**DYNLRB1 – Dynein light chain roadblock-type 1, Homo sapiens (entries 1 to 236 of 710)**

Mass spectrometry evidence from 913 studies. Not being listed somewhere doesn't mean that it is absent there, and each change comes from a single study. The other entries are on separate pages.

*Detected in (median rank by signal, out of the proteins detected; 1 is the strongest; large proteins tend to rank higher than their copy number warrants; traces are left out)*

- motor cortex; #150 of 3000 (1 study)
- neurons; #290 of 5800 (1 study)
- double-positive cells; #320 of 5800 (1 study)
- aortic smooth muscle cells; #350 of 5300 (1 study)
- germinal vesicle oocytes; #370 of 6000 (1 study)
- H1299 cells; #400 of 5900 (2 studies, 290 to 500)
- SGBS preadipocytes; #280 of 2600 (1 study)
- 2-cell embryo; #460 of 6100 (1 study)
- telencephalic organoids; #470 of 5900 (1 study)
- gingival fibroblasts (Homo sapiens with Human alphaherpesvirus 1); #460 of 5200 (1 study)
- iPSC-derived dopaminergic neurons; #600 of 8800 (1 study)
- HMC3 cells; #580 of 8100 (2 studies, 420 to 740)
- SW1463 cells; #610 of 8600 (1 study)
- intestinal organoid monolayers (Homo sapiens with microbial community); #530 of 6300 (1 study)
- HK-2 cells; #460 of 4600 (2 studies, 240 to 680)
- HCC1937 cells; #470 of 4100 (1 study)
- bone marrow plasma cells; #470 of 3900 (1 study)
- T24 cells; #570 of 5700 (3 studies, 230 to 2400)
- QBI-293 cells; #620 of 7000 (1 study)
- iPSC-derived midbrain progenitor cells; #630 of 6700 (1 study)
- leukemic stem/progenitor cells; #690 of 7800 (1 study)
- cholangiocytes; #680 of 7500 (1 study)
- IMR-90 cells; #680 of 7500 (1 study)
- kidney tubules; #560 of 5000 (1 study)
- MDA-MB-415 cells; #510 of 4000 (1 study)
- iPSC-derived cardiomyocyte differentiation culture; #540 of 4400 (1 study)
- iPSC-derived midbrain dopaminergic neurons; #680 of 6800 (2 studies, 380 to 970)
- small airway; #430 of 2600 (1 study)
- high-grade glioma; #580 of 4600 (1 study)
- mobilized peripheral blood CD34+ cells; #780 of 8300 (1 study)
- PSN1 cells; #810 of 8900 (1 study)
- dermal fibroblasts; #660 of 5800 (7 studies, 250 to 3100)
- vertebra; #680 of 5700 (1 study)
- skin-derived mast cells; #580 of 4100 (1 study)
- HGEK-16 gingival keratinocytes (Homo sapiens with Aggregatibacter actinomycetemcomitans); #520 of 3300 (1 study)
- HGEK-16 gingival keratinocytes (Homo sapiens with Aggregatibacter aphrophilus); #520 of 3300 (1 study)
- VL-17A cells; #710 of 6100 (1 study)
- umbilical vein endothelial cells; #730 of 5900 (3 studies, 650 to 930)
- BT40 cells; #650 of 4600 (1 study)
- cardiac endothelial cells; #880 of 8400 (1 study)
- bile duct; #660 of 4600 (1 study)
- MelJuSo cells; #800 of 6700 (1 study)
- substantia nigra; #680 of 4800 (3 studies, 320 to 880)
- H441 cells; #870 of 7700 (2 studies, 680 to 1100)
- colon cancer cells; #790 of 6100 (1 study)
- A375R cells; #760 of 5600 (1 study)
- blastocyst; #770 of 5800 (1 study)
- coronary artery endothelial cells; #640 of 3900 (4 studies, 320 to 1400)
- IMR-32 cells; #580 of 3200 (1 study)
- kidney endothelial cells; #950 of 8500 (1 study)
- lung endothelial cells; #950 of 8500 (1 study)
- trophectoderm-like cells; #960 of 8600 (1 study)
- endothelial colony forming cells; #940 of 8300 (1 study)
- SW480 cells; #920 of 7900 (5 studies, 500 to 3000)
- EA.hy926 cells; #920 of 7900 (2 studies, 750 to 1100)
- PANC-1 and stellate cell co-culture; #490 of 2200 (1 study)
- organotypic epidermis; #860 of 6700 (1 study)
- neural progenitor cells; #900 of 7300 (3 studies, 450 to 1100)
- T-REx-293 cells; #890 of 7100 (2 studies, 820 to 950)
- SW1990 cells; #890 of 7000 (1 study)
- mature monocyte-derived dendritic cells (Homo sapiens with human herpesvirus 2); #660 of 3800 (1 study)
- AGS cells; #770 of 5300 (3 studies, 570 to 920)
- U-87 MG cells; #950 of 7900 (2 studies, 780 to 1100)
- AC16 cells; #860 of 6500 (2 studies, 830 to 900)
- lymphoma cell lines; #1000 of 9100 (1 study)
- amygdala; #440 of 1700 (1 study)
- aortic endothelial cells; #1000 of 8600 (1 study)
- NLF cells; #650 of 3600 (1 study)
- liver endothelial cells; #1000 of 8400 (1 study)
- HGEK-16 gingival keratinocytes (Homo sapiens with Aggregatibacter aphrophilus with Aggregatibacter actinomycetemcomitans); #650 of 3300 (1 study)
- monocyte-derived mature dendritic cells (Homo sapiens with Human alphaherpesvirus 2); #700 of 3900 (1 study)
- A2780 cells; #970 of 7300 (3 studies, 490 to 1600)
- brain endothelial cells; #1000 of 8500 (1 study)
- SaOS-2 cells; #840 of 5400 (2 studies, 400 to 1300)
- skin fibroblasts; #860 of 5700 (3 studies, 200 to 2000)
- OPM-2 cells; #1000 of 8100 (1 study)
- kidney organoids; #680 of 3500 (1 study)
- SH-SY5Y cells; #990 of 7300 (12 studies, middle half 730 to 1900)
- mature monocyte-derived dendritic cells (Homo sapiens with human herpesvirus 1); #710 of 3800 (1 study)
- pluripotent stem cell-derived neurons; #740 of 4100 (1 study)
- B-ALL cells; #500 of 1800 (1 study)
- HPAC cells; #920 of 6100 (1 study)
- mature monocyte-derived dendritic cells; #720 of 3800 (1 study)
- blood outgrowth endothelial cells; #1100 of 8300 (1 study)
- RCC4 cells; #940 of 6300 (1 study)
- KURAMOCHI cells; #840 of 5100 (1 study)
- Purkinje cells; #690 of 3400 (1 study)
- LP-1 cells; #1100 of 8100 (1 study)
- rectal cancer; #750 of 4000 (1 study)
- SK-MEL-239 cells; #820 of 4700 (1 study)
- articular chondrocytes; #1000 of 7200 (1 study)
- monocyte-derived mature dendritic cells; #750 of 3900 (1 study)
- medulla oblongata; #650 of 2900 (1 study)
- middle temporal gyrus; #690 of 3200 (1 study)
- EBC-1 cells; #850 of 5000 (2 studies, 700 to 1000)
- sensorimotor cortex; #690 of 3200 (1 study)
- Panc 10.05 cells; #900 of 5500 (1 study)
- HMy2.C1R cells; #1100 of 7700 (1 study)
- OVCAR-8 cells; #950 of 6000 (1 study)
- HUVEC-CS cells; #950 of 5900 (1 study)
- monocyte-derived mature dendritic cells (Homo sapiens with Human alphaherpesvirus 1); #780 of 3900 (1 study)
- trigeminal ganglion; #600 of 2300 (1 study)
- skin tumor; #1000 of 6500 (1 study)
- BeWo b30 cells; #800 of 4000 (1 study)
- OVSAHO cells; #890 of 5000 (1 study)
- bone marrow mesenchymal stromal cells; #970 of 5800 (1 study)
- HUVEC; #1000 of 6500 (5 studies, 700 to 1800)
- HGEK-16 gingival keratinocytes; #720 of 3100 (1 study)
- Flp-In 293 cells; #1100 of 7700 (1 study)
- coronary artery; #390 of 880 (1 study)
- temporal artery; #840 of 4200 (1 study)
- BJ-5ta cells; #1100 of 6400 (1 study)
- NBL-S cells; #830 of 3900 (1 study)
- intrahepatic cholangiocarcinoma cell lines; #680 of 2700 (1 study)
- jejunal mucosa; #1100 of 6400 (1 study)
- HD-MB03 cells; #890 of 4300 (2 studies, 880 to 900)
- BE(2)-C cells; #1000 of 5400 (2 studies, 460 to 1500)
- honeycomb cyst airway; #810 of 3500 (1 study)
- adrenal gland; #1100 of 6300 (3 studies, 940 to 2500)
- bone marrow mesenchymal progenitor cells; #800 of 3500 (1 study)
- cancer-associated fibroblasts; #1100 of 6700 (2 studies, 830 to 1400)
- glioblastoma primary cells; #780 of 3200 (1 study)
- induced hepatocytes; #1100 of 5900 (1 study)
- liver metastasis; #1200 of 7000 (1 study)
- HT-29 cells; #1300 of 9100 (3 studies, 1000 to 1600)
- lung microvascular endothelial cells; #950 of 4600 (1 study)
- iPSC-derived cardiomyocytes; #1100 of 6000 (7 studies, 580 to 2100)
- BT-474 cells; #1100 of 5800 (4 studies, 260 to 2200)
- hippocampal graft (Homo sapiens with Mus musculus); #1200 of 7600 (1 study)
- meningioma; #660 of 2100 (1 study)
- Panc-1 cells; #1100 of 6200 (6 studies, 540 to 2000)
- HEK293T cells; #1000 of 5300 (33 studies, middle half 820 to 1600)
- HFF-1 cells; #1100 of 5400 (3 studies, 820 to 1100)
- HCT-15 cells; #1100 of 5900 (2 studies, 160 to 2100)
- CD8+ CAR-T cells; #1200 of 6400 (1 study)
- occipital cortex; #890 of 3800 (1 study)
- epidermal keratinocytes; #730 of 2600 (2 studies, 400 to 1100)
- heart; #940 of 4200 (3 studies, 650 to 1900)
- mitral valve; #630 of 1900 (2 studies, 460 to 790)
- jejunal enterocytes; #1100 of 6200 (1 study)
- exocrine pancreas; #1100 of 5800 (2 studies, 920 to 1300)
- DLD-1 cells; #1300 of 7800 (4 studies, 880 to 2100)
- white matter; #880 of 3600 (3 studies, 330 to 3100)
- NCI-H2030 cells; #1100 of 5600 (2 studies)
- HEK293 Flp-In cells; #1400 of 8400 (1 study)
- esophagus; #1000 of 4600 (4 studies, 860 to 2800)
- iPSC-derived neurons; #1200 of 6800 (6 studies, 460 to 3600)
- colorectal adenoma; #1100 of 5200 (2 studies, 1000 to 1100)
- colon goblet cells; #1200 of 6800 (1 study)
- cerebral cortex; #1100 of 5600 (3 studies, 1000 to 1600)
- head and neck squamous cell carcinoma tumor; #1400 of 9200 (1 study)
- synovial fibroblasts; #960 of 4100 (2 studies, 730 to 1200)
- epidermis of skin equivalent; #910 of 3700 (1 study)
- adipose-derived stem cells; #840 of 3100 (1 study)
- HEK293 cells; #1200 of 6100 (39 studies, middle half 800 to 1700)
- QH cells; #900 of 3500 (1 study)
- urinary bladder; #1000 of 4600 (1 study)
- LPS141 cells; #1200 of 6600 (1 study)
- brain; #1100 of 4900 (4 studies, 520 to 1400)
- Huh-7 Lunet cells; #800 of 2700 (1 study)
- luminal progenitor cells; #1200 of 5800 (1 study)
- jejunal enteroids; #1300 of 6700 (1 study)
- thyroid gland; #990 of 4100 (2 studies, 980 to 1000)
- OMM2.5 cells; #900 of 3400 (1 study)
- hTERT RPE-1 cells; #1400 of 7800 (2 studies, 540 to 2200)
- cardiac organoids; #1100 of 5200 (2 studies, 910 to 1300)
- VCaP cells; #1300 of 7100 (1 study)
- pancreatic islets; #1100 of 4700 (3 studies, 900 to 2800)
- HFF-1 cells (Homo sapiens with Human betaherpesvirus 5); #1100 of 5100 (1 study)
- NCI-H23 cells; #1200 of 5400 (2 studies, 980 to 1300)
- T47D cells; #980 of 3800 (7 studies, 320 to 3600)
- 786-O cells; #640 of 1600 (1 study)
- fibroblasts (Homo sapiens with human cytomegalovirus); #1300 of 6600 (1 study)
- myoblasts; #720 of 2000 (1 study)
- brain microvascular endothelial cells; #1100 of 4900 (5 studies, 650 to 1600)
- KGN cells; #1000 of 4100 (3 studies, 630 to 1700)
- Jurkat cells; #1300 of 6300 (14 studies, middle half 1100 to 2200)
- HFFF-TERT fibroblasts (Homo sapiens with human cytomegalovirus); #1200 of 5800 (1 study)
- ES-2 cells; #1100 of 4800 (1 study)
- occipital artery; #1100 of 4200 (1 study)
- intestine; #790 of 2400 (2 studies, 560 to 1000)
- H1688 cells; #760 of 2200 (1 study)
- LGG275 astrocytoma cells; #1200 of 5300 (1 study)
- pancreatic cancer cell lines; #970 of 3500 (1 study)
- Huh7 xenograft tumor (Homo sapiens with Mus musculus); #1100 of 4400 (1 study)
- left ventricle; #1200 of 5000 (5 studies, 660 to 1500)
- olfactory neuroepithelial cells; #890 of 2900 (1 study)
- colon organoids; #1100 of 4800 (2 studies, 880 to 1400)
- skull; #1100 of 4200 (2 studies, 850 to 1300)
- SK-MEL-2 cells; #1300 of 6600 (1 study)
- adipocytes; #1000 of 3700 (2 studies, 550 to 1500)
- MRC-5 cells; #1000 of 3500 (1 study)
- cerebellar cortex; #650 of 1500 (1 study)
- SCaBER cells; #1200 of 5400 (1 study)
- tumor pericytes; #1300 of 5600 (1 study)
- endometrial stromal cells; #600 of 1300 (1 study)
- IGROV1 cells; #1200 of 5200 (1 study)
- gingiva; #640 of 1400 (1 study)
- cultured breast cell line; #1400 of 6900 (1 study)
- RPE1 cells; #1100 of 4600 (3 studies, 960 to 2000)
- DKFZ-BT40 cells; #1300 of 5600 (1 study)
- meibomian gland carcinoma cells; #1100 of 3800 (1 study)
- HMEC-1 cells; #1000 of 3300 (1 study)
- mesenchymal stem cells; #1400 of 6300 (3 studies, 1200 to 2500)
- skin; #1000 of 3600 (8 studies, middle half 760 to 1500)
- heart left ventricle; #970 of 3100 (5 studies, 640 to 1700)
- soleus muscle; #1300 of 5800 (1 study)
- colon submucosa/wall; #960 of 3000 (1 study)
- prostate; #1200 of 4700 (2 studies, 1100 to 1300)
- induced pluripotent stem cells; #1600 of 7700 (16 studies, middle half 1100 to 2500)
- skeletal muscle myotubes; #1000 of 3400 (2 studies, 950 to 1100)
- HAP1 cells; #1500 of 7000 (10 studies, middle half 1000 to 3500)
- urothelial tumor cells; #1100 of 3700 (1 study)
- A549-ACE2 cells; #1300 of 5400 (2 studies, 1100 to 1600)
- PC-3 cells; #1600 of 7500 (5 studies, 1200 to 2700)
- stratum corneum; #1100 of 3500 (1 study)
- RD cells; #1600 of 7700 (2 studies, 910 to 2300)
- MDA-MB-436 cells; #730 of 1600 (1 study)
- A549-ACE2 cells (Homo sapiens with Severe acute respiratory syndrome coronavirus 2); #1300 of 5400 (2 studies, 1200 to 1500)
- A375 cells; #1400 of 6100 (9 studies, middle half 1100 to 2400)
- Caki-1 cells; #860 of 2200 (1 study)
- circulating osteoprogenitor cells; #980 of 2900 (1 study)
- MDA-MB-231 cells; #1300 of 4900 (23 studies, middle half 820 to 2200)
- colorectal tumor; #1400 of 6100 (3 studies, 1400 to 1600)
- stem cell-derived islets; #1300 of 4700 (1 study)
- HT-1080 cells; #1500 of 6600 (4 studies, 640 to 2800)
- LUHMES cells; #1300 of 4700 (2 studies, 890 to 1700)
- infrarenal aorta; #900 of 2300 (1 study)
- NCI-H660 cells; #1800 of 9500 (1 study)
- SW620 cells; #1500 of 6500 (3 studies, 1100 to 3200)
- induced neurons; #1400 of 5900 (5 studies, 460 to 3200)
- cardiac microtissue; #1100 of 3300 (1 study)
- temporal lobe; #1100 of 3800 (1 study)
- A549 cells; #1500 of 6500 (21 studies, middle half 1100 to 2400)
- brown adipocytes; #1000 of 3100 (1 study)
- hESC-derived organoids; #1600 of 7200 (1 study)